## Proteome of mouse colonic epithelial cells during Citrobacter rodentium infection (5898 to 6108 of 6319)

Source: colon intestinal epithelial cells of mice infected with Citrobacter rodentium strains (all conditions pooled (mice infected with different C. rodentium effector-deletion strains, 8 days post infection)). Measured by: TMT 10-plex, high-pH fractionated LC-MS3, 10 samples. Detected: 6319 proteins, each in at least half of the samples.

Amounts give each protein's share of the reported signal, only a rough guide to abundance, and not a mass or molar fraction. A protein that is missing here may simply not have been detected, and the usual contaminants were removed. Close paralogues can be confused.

5898. nadE (NH(3)-dependent NAD(+) synthetase) from Citrobacter rodentium [8.8 ppm]
5899. Pank1 (Pantothenate kinase 1) from Mus musculus [8.8 ppm]
5900. Ric8a (Chaperone Ric-8A) from Mus musculus [8.8 ppm]
5901. Tia1 (Cytotoxic granule associated RNA binding protein TIA1) from Mus musculus [8.8 ppm]
5902. Tsc2 (Tuberin) from Mus musculus [8.8 ppm]
5903. Matn2 (Matrilin-2) from Mus musculus [8.8 ppm]
5904. Reg3b (Regenerating islet-derived protein 3-beta) from Mus musculus [8.7 ppm]
5905. rpoD (RNA polymerase sigma factor RpoD) from Citrobacter rodentium [8.7 ppm]
5906. Spart (Spartin) from Mus musculus [8.7 ppm]
5907. Pin1 (Peptidyl-prolyl cis-trans isomerase NIMA-interacting 1) from Mus musculus [8.7 ppm]
5908. fabB (3-oxoacyl-[acyl-carrier-protein] synthase I) from Citrobacter rodentium [8.7 ppm]
5909. Ppp1r21 (Protein phosphatase 1 regulatory subunit 21) from Mus musculus [8.7 ppm]
5910. Dnmbp (Dynamin-binding protein) from Mus musculus [8.7 ppm]
5911. Mfsd9 (Major facilitator superfamily domain-containing protein 9) from Mus musculus [8.7 ppm]
5912. Terf1 (Telomeric repeat-binding factor 1) from Mus musculus [8.6 ppm]
5913. Aftph (Aftiphilin) from Mus musculus [8.6 ppm]
5914. Slc39a1 (Zinc transporter ZIP1) from Mus musculus [8.6 ppm]
5915. Tsnax (Translin-associated protein X) from Mus musculus [8.6 ppm]
5916. rplS (50S ribosomal protein L19) from Citrobacter rodentium [8.6 ppm]
5917. Supt7l (STAGA complex 65 subunit gamma) from Mus musculus [8.6 ppm]
5918. Wdhd1 (WD repeat and HMG-box DNA-binding protein 1) from Mus musculus [8.6 ppm]
5919. Cops7b (COP9 signalosome complex subunit 7b) from Mus musculus [8.5 ppm]
5920. Cyth2 (Cytohesin-2) from Mus musculus [8.5 ppm]
5921. Dhx34 (Probable ATP-dependent RNA helicase DHX34) from Mus musculus [8.5 ppm]
5922. Ppm1h (Protein phosphatase 1H) from Mus musculus [8.5 ppm]
5923. Cry1 (Cryptochrome-1) from Mus musculus [8.5 ppm]
5924. speB (Agmatinase) from Citrobacter rodentium [8.5 ppm]
5925. Brms1l (Breast cancer metastasis-suppressor 1-like protein) from Mus musculus [8.4 ppm]
5926. Afap1 (Actin filament-associated protein 1) from Mus musculus [8.4 ppm]
5927. gltA (Citrate synthase) from Citrobacter rodentium [8.4 ppm]
5928. Ube4b (Ubiquitin conjugation factor E4 B) from Mus musculus [8.4 ppm]
5929. Aplf (Aprataxin and PNK-like factor) from Mus musculus [8.4 ppm]
5930. rpmC (50S ribosomal protein L29) from Citrobacter rodentium [8.4 ppm]
5931. Foxo1 (Forkhead box protein O1) from Mus musculus [8.4 ppm]
5932. Sh3kbp1 (SH3 domain-containing kinase-binding protein 1) from Mus musculus [8.4 ppm]
5933. mscS (Small-conductance mechanosensitive channel) from Citrobacter rodentium [8.4 ppm]
5934. hisS (Histidine--tRNA ligase) from Citrobacter rodentium [8.4 ppm]
5935. Osbpl10 (Oxysterol-binding protein-related protein 10) from Mus musculus [8.3 ppm]
5936. Polg (DNA polymerase subunit gamma-1) from Mus musculus [8.3 ppm]
5937. secB (Protein-export protein SecB) from Citrobacter rodentium [8.3 ppm]
5938. sspB (Stringent starvation protein B) from Citrobacter rodentium [8.3 ppm]
5939. Med15 (Mediator of RNA polymerase II transcription subunit 15) from Mus musculus [8.3 ppm]
5940. Mertk (Tyrosine-protein kinase Mer) from Mus musculus [8.2 ppm]
5941. Madd (MAP kinase-activating death domain protein) from Mus musculus [8.2 ppm]
5942. trpB (Tryptophan synthase beta chain) from Citrobacter rodentium [8.2 ppm]
5943. Tc2n (Tandem C2 domains nuclear protein) from Mus musculus [8.2 ppm]
5944. Rspry1 (RING finger and SPRY domain-containing protein 1) from Mus musculus [8.2 ppm]
5945. Rabl6 (Rab-like protein 6) from Mus musculus [8.2 ppm]
5946. Nccrp1 (F-box only protein 50) from Mus musculus [8.2 ppm]
5947. B4galt5 (Beta-1,4-galactosyltransferase 5) from Mus musculus [8.2 ppm]
5948. ROD_33371 (Putative type I restriction modification system HsdS component) from Citrobacter rodentium [8.2 ppm]
5949. Msh3 (DNA mismatch repair protein Msh3) from Mus musculus [8.2 ppm]
5950. Noxa1 (NADPH oxidase activator 1) from Mus musculus [8.1 ppm]
5951. Plin4 (Perilipin-4) from Mus musculus [8.1 ppm]
5952. Epc1 (Enhancer of polycomb homolog 1) from Mus musculus [8.1 ppm]
5953. hslO (33 kDa chaperonin) from Citrobacter rodentium [8.1 ppm]
5954. Trappc1 (Trafficking protein particle complex subunit 1) from Mus musculus [8.1 ppm]
5955. fbp (Fructose-1,6-bisphosphatase class 1) from Citrobacter rodentium [8.1 ppm]
5956. cyoB (Cytochrome o ubiquinol oxidase subunit 1) from Citrobacter rodentium [8.1 ppm]
5957. Fbxl4 (F-box/LRR-repeat protein 4) from Mus musculus [8 ppm]
5958. Abhd4 ((Lyso)-N-acylphosphatidylethanolamine lipase) from Mus musculus [8 ppm]
5959. Mlh1 (DNA mismatch repair protein Mlh1) from Mus musculus [8 ppm]
5960. imp (LPS-assembly protein LptD) from Citrobacter rodentium [8 ppm]
5961. fabF (3-oxoacyl-[acyl-carrier-protein] synthase 2) from Citrobacter rodentium [8 ppm]
5962. Mkln1 (Muskelin) from Mus musculus [7.9 ppm]
5963. Bmpr1a (Bone morphogenetic protein receptor type-1A) from Mus musculus [7.9 ppm]
5964. Mis12 (Protein MIS12 homolog) from Mus musculus [7.9 ppm]
5965. Prkg2 (cGMP-dependent protein kinase 2) from Mus musculus [7.9 ppm]
5966. Ube2f (NEDD8-conjugating enzyme UBE2F) from Mus musculus [7.9 ppm]
5967. grxC (Glutaredoxin) from Citrobacter rodentium [7.9 ppm]
5968. nusB (Transcription antitermination protein NusB) from Citrobacter rodentium [7.9 ppm]
5969. Nudt3 (Diphosphoinositol polyphosphate phosphohydrolase 1) from Mus musculus [7.9 ppm]
5970. secA (Protein translocase subunit SecA) from Citrobacter rodentium [7.8 ppm]
5971. Apoc3 (Apolipoprotein C-III) from Mus musculus [7.8 ppm]
5972. deoB (Phosphopentomutase) from Citrobacter rodentium [7.8 ppm]
5973. Cdk10 (Cyclin-dependent kinase 10) from Mus musculus [7.8 ppm]
5974. Tm7sf3 (Transmembrane 7 superfamily member 3) from Mus musculus [7.8 ppm]
5975. Chaf1b (Chromatin assembly factor 1 subunit B) from Mus musculus [7.8 ppm]
5976. Nfyc (Nuclear transcription factor Y subunit gamma) from Mus musculus [7.8 ppm]
5977. Paqr4 (Progestin and adipoQ receptor family member 4) from Mus musculus [7.7 ppm]
5978. Odf2 (Outer dense fiber protein 2) from Mus musculus [7.7 ppm]
5979. Hat1 (Histone acetyltransferase type B catalytic subunit) from Mus musculus [7.7 ppm]
5980. Itpk1 (Inositol-tetrakisphosphate 1-kinase) from Mus musculus [7.7 ppm]
5981. ugpB (Glycerol-3-phosphate ABC transporter,substrate-binding protein) from Citrobacter rodentium [7.7 ppm]
5982. cysI (Sulfite reductase) from Citrobacter rodentium [7.7 ppm]
5983. Sap130 (Histone deacetylase complex subunit SAP130) from Mus musculus [7.7 ppm]
5984. Atg4b (Cysteine protease ATG4B) from Mus musculus [7.7 ppm]
5985. hisF (Imidazole glycerol phosphate synthase subunit HisF) from Citrobacter rodentium [7.7 ppm]
5986. Eml1 (Echinoderm microtubule-associated protein-like 1) from Mus musculus [7.7 ppm]
5987. Plpp3 (Phospholipid phosphatase 3) from Mus musculus [7.7 ppm]
5988. Sst (Somatostatin) from Mus musculus [7.7 ppm]
5989. nfnB (Oxygen-insensitive NAD(P)H nitroreductase) from Citrobacter rodentium [7.7 ppm]
5990. Akap10 (A-kinase anchor protein 10, mitochondrial) from Mus musculus [7.7 ppm]
5991. Plin2 (Perilipin-2) from Mus musculus [7.6 ppm]
5992. accC (Biotin carboxylase (Acetyl-CoA carboxylase subunit A)) from Citrobacter rodentium [7.6 ppm]
5993. Itln1 (Intelectin-1a) from Mus musculus [7.6 ppm]
5994. Irf8 (Interferon regulatory factor 8) from Mus musculus [7.6 ppm]
5995. Arl3 (ADP-ribosylation factor-like protein 3) from Mus musculus [7.6 ppm]
5996. Ccdc50 (Coiled-coil domain-containing protein 50) from Mus musculus [7.5 ppm]
5997. Alox5 (Polyunsaturated fatty acid 5-lipoxygenase) from Mus musculus [7.5 ppm]
5998. Mtmr10 (Myotubularin-related protein 10) from Mus musculus [7.5 ppm]
5999. Pno1 (RNA-binding protein PNO1) from Mus musculus [7.5 ppm]
6000. Gtpbp6 (Putative GTP-binding protein 6) from Mus musculus [7.5 ppm]
6001. Map1s (Microtubule-associated protein 1S) from Mus musculus [7.5 ppm]
6002. Pcnx3 (Pecanex-like protein 3) from Mus musculus [7.5 ppm]
6003. escF (T3SS structural protein EscF) from Citrobacter rodentium [7.5 ppm]
6004. Cacul1 (CDK2-associated and cullin domain-containing protein 1) from Mus musculus [7.4 ppm]
6005. Eif4ebp2 (Eukaryotic translation initiation factor 4E-binding protein 2) from Mus musculus [7.4 ppm]
6006. Bccip (BRCA2 and CDKN1A-interacting protein) from Mus musculus [7.4 ppm]
6007. Ccser1 (Serine-rich coiled-coil domain-containing protein 1) from Mus musculus [7.4 ppm]
6008. Fv1 (Friend virus susceptibility protein 1) from Mus musculus [7.3 ppm]
6009. Svil (Supervillin) from Mus musculus [7.3 ppm]
6010. Thnsl2 (Threonine synthase-like 2) from Mus musculus [7.3 ppm]
6011. Oplah (5-oxoprolinase) from Mus musculus [7.3 ppm]
6012. Prtn3 (Myeloblastin) from Mus musculus [7.3 ppm]
6013. Jak2 (Tyrosine-protein kinase JAK2) from Mus musculus [7.3 ppm]
6014. rbsB (D-ribose ABC transporter, substrate-binding protein) from Citrobacter rodentium [7.3 ppm]
6015. Tbce (Tubulin-specific chaperone E) from Mus musculus [7.3 ppm]
6016. Bicra (BRD4-interacting chromatin-remodeling complex-associated protein) from Mus musculus [7.3 ppm]
6017. Apob (Apolipoprotein B-100) from Mus musculus [7.3 ppm]
6018. Fez2 (Fasciculation and elongation protein zeta-2) from Mus musculus [7.3 ppm]
6019. Mgrn1 (E3 ubiquitin-protein ligase MGRN1) from Mus musculus [7.3 ppm]
6020. Reg3g (Regenerating islet-derived protein 3-gamma) from Mus musculus [7.2 ppm]
6021. Mtmr2 (Phosphatidylinositol-3,5-bisphosphate 3-phosphatase MTMR2) from Mus musculus [7.2 ppm]
6022. Itpr1 (Inositol 1,4,5-trisphosphate-gated calcium channel ITPR1) from Mus musculus [7.2 ppm]
6023. rplU (50S ribosomal protein L21) from Citrobacter rodentium [7.2 ppm]
6024. kdsA (2-dehydro-3-deoxyphosphooctonate aldolase) from Citrobacter rodentium [7.2 ppm]
6025. Nudcd3 (NudC domain-containing protein 3) from Mus musculus [7.2 ppm]
6026. nusG (Transcription termination/antitermination protein NusG) from Citrobacter rodentium [7.2 ppm]
6027. Ptprn2 (Receptor-type tyrosine-protein phosphatase N2) from Mus musculus [7.2 ppm]
6028. Otud3 (OTU domain-containing protein 3) from Mus musculus [7.1 ppm]
6029. Katna1 (Katanin p60 ATPase-containing subunit A1) from Mus musculus [7.1 ppm]
6030. Adck2 (Uncharacterized aarF domain-containing protein kinase 2) from Mus musculus [7.1 ppm]
6031. Dnaaf10 (Dynein axonemal assembly factor 10) from Mus musculus [7.1 ppm]
6032. Nadsyn1 (Glutamine-dependent NAD(+) synthetase) from Mus musculus [7.1 ppm]
6033. Nisch (Nischarin) from Mus musculus [7.1 ppm]
6034. Rnf123 (E3 ubiquitin-protein ligase RNF123) from Mus musculus [7.1 ppm]
6035. rlpA (Endolytic peptidoglycan transglycosylase RlpA) from Citrobacter rodentium [7.1 ppm]
6036. Gtf2h1 (General transcription factor IIH subunit 1) from Mus musculus [7.1 ppm]
6037. argB (Acetylglutamate kinase) from Citrobacter rodentium [7.1 ppm]
6038. manA (Mannose-6-phosphate isomerase) from Citrobacter rodentium [7.1 ppm]
6039. Nsun5 (28S rRNA (cytosine-C(5))-methyltransferase) from Mus musculus [7.1 ppm]
6040. ROD_12311 (Putative exported protein) from Citrobacter rodentium [7 ppm]
6041. Spon1 (Spondin-1) from Mus musculus [7 ppm]
6042. Pan2 (PAN2-PAN3 deadenylation complex catalytic subunit Pan2) from Mus musculus [7 ppm]
6043. fabG (3-oxoacyl-[acyl-carrier protein] reductase) from Citrobacter rodentium [7 ppm]
6044. Bcr (Breakpoint cluster region protein) from Mus musculus [7 ppm]
6045. Nubp1 (Cytosolic Fe-S cluster assembly factor NUBP1) from Mus musculus [7 ppm]
6046. pyrG (CTP synthase) from Citrobacter rodentium [7 ppm]
6047. Dcun1d1 (DCN1-like protein 1) from Mus musculus [6.9 ppm]
6048. glmM (Phosphoglucosamine mutase) from Citrobacter rodentium [6.9 ppm]
6049. Fmn1 (Formin-1) from Mus musculus [6.9 ppm]
6050. Acyp2 (Acylphosphatase-2) from Mus musculus [6.9 ppm]
6051. Sh3rf1 (E3 ubiquitin-protein ligase SH3RF1) from Mus musculus [6.8 ppm]
6052. ROD_15301 (Uncharacterized protein) from Citrobacter rodentium [6.8 ppm]
6053. gcvT (Aminomethyltransferase) from Citrobacter rodentium [6.8 ppm]
6054. argS (Arginine--tRNA ligase) from Citrobacter rodentium [6.7 ppm]
6055. Ahdc1 (Transcription factor Gibbin) from Mus musculus [6.7 ppm]
6056. cysJ (Sulfite reductase) from Citrobacter rodentium [6.7 ppm]
6057. Smyd3 (Histone-lysine N-methyltransferase SMYD3) from Mus musculus [6.7 ppm]
6058. Hpdl (4-hydroxyphenylpyruvate dioxygenase-like protein) from Mus musculus [6.7 ppm]
6059. Aagab (Alpha- and gamma-adaptin-binding protein p34) from Mus musculus [6.6 ppm]
6060. Helz (Probable helicase with zinc finger domain) from Mus musculus [6.6 ppm]
6061. Cdk5 (Cyclin-dependent kinase 5) from Mus musculus [6.6 ppm]
6062. Ugcg (Ceramide glucosyltransferase) from Mus musculus [6.6 ppm]
6063. acrB (Efflux pump membrane transporter) from Citrobacter rodentium [6.6 ppm]
6064. Sumf2 (Inactive C-alpha-formylglycine-generating enzyme 2) from Mus musculus [6.6 ppm]
6065. Epc2 (Enhancer of polycomb homolog 2) from Mus musculus [6.6 ppm]
6066. pheS (Phenylalanine--tRNA ligase alpha subunit) from Citrobacter rodentium [6.6 ppm]
6067. Nab1 (NGFI-A-binding protein 1) from Mus musculus [6.5 ppm]
6068. Znf451 (E3 SUMO-protein ligase ZNF451) from Mus musculus [6.5 ppm]
6069. Cgrrf1 (Cell growth regulator with RING finger domain protein 1) from Mus musculus [6.5 ppm]
6070. Mlkl (Mixed lineage kinase domain-like protein) from Mus musculus [6.5 ppm]
6071. pspA (Phage shock protein A) from Citrobacter rodentium [6.5 ppm]
6072. Tesc (Calcineurin B homologous protein 3) from Mus musculus [6.5 ppm]
6073. Ern1 (Serine/threonine-protein kinase/endoribonuclease IRE1) from Mus musculus [6.5 ppm]
6074. cydA (Cytochrome d ubiquinol oxidase subunit 1) from Citrobacter rodentium [6.4 ppm]
6075. Capn9 (Calpain-9) from Mus musculus [6.4 ppm]
6076. lolA (Outer-membrane lipoprotein carrier protein) from Citrobacter rodentium [6.4 ppm]
6077. Pwwp3a (PWWP domain-containing DNA repair factor 3A) from Mus musculus [6.4 ppm]
6078. Mblac2 (Acyl-coenzyme A thioesterase MBLAC2) from Mus musculus [6.4 ppm]
6079. Pi4kb (Phosphatidylinositol 4-kinase beta) from Mus musculus [6.4 ppm]
6080. Rps6ka5 (Ribosomal protein S6 kinase alpha-5) from Mus musculus [6.4 ppm]
6081. ROD_50321 (dITP/XTP pyrophosphatase) from Citrobacter rodentium [6.4 ppm]
6082. katE (Catalase) from Citrobacter rodentium [6.4 ppm]
6083. seqA (Negative modulator of initiation of replication) from Citrobacter rodentium [6.3 ppm]
6084. Akt1 (RAC-alpha serine/threonine-protein kinase) from Mus musculus [6.3 ppm]
6085. Znf622 (Cytoplasmic 60S subunit biogenesis factor ZNF622) from Mus musculus [6.3 ppm]
6086. pckA (Phosphoenolpyruvate carboxykinase (ATP)) from Citrobacter rodentium [6.3 ppm]
6087. accB (Biotin carboxyl carrier protein of acetyl-CoA carboxylase) from Citrobacter rodentium [6.3 ppm]
6088. Brms1 (Breast cancer metastasis-suppressor 1 homolog) from Mus musculus [6.3 ppm]
6089. Panx1 (Pannexin-1) from Mus musculus [6.3 ppm]
6090. Maged1 (Melanoma-associated antigen D1) from Mus musculus [6.2 ppm]
6091. Spring1 (SREBP regulating gene protein) from Mus musculus [6.2 ppm]
6092. Kat2a (Histone acetyltransferase KAT2A) from Mus musculus [6.2 ppm]
6093. entB (Isochorismatase) from Citrobacter rodentium [6.2 ppm]
6094. aroF (Phospho-2-dehydro-3-deoxyheptonate aldolase) from Citrobacter rodentium [6.2 ppm]
6095. Snca (Alpha-synuclein) from Mus musculus [6.2 ppm]
6096. Pgghg (Protein-glucosylgalactosylhydroxylysine glucosidase) from Mus musculus [6.2 ppm]
6097. Ocrl (Inositol polyphosphate 5-phosphatase OCRL) from Mus musculus [6.2 ppm]
6098. Ubr7 (Putative E3 ubiquitin-protein ligase UBR7) from Mus musculus [6.1 ppm]
6099. Ctu2 (Cytoplasmic tRNA 2-thiolation protein 2) from Mus musculus [6.1 ppm]
6100. Inf2 (Inverted formin-2) from Mus musculus [6.1 ppm]
6101. Otud6b (Deubiquitinase OTUD6B) from Mus musculus [6.1 ppm]
6102. glmU (Bifunctional protein GlmU) from Citrobacter rodentium [6.1 ppm]
6103. iscS (Cysteine desulfurase IscS) from Citrobacter rodentium [6.1 ppm]
6104. Zfand3 (AN1-type zinc finger protein 3) from Mus musculus [6.1 ppm]
6105. Ubxn8 (UBX domain-containing protein 8) from Mus musculus [6 ppm]
6106. Unc93b1 (Protein unc-93 homolog B1) from Mus musculus [6 ppm]
6107. Npas2 (Neuronal PAS domain-containing protein 2) from Mus musculus [6 ppm]
6108. Naa30 (N-alpha-acetyltransferase 30) from Mus musculus [6 ppm]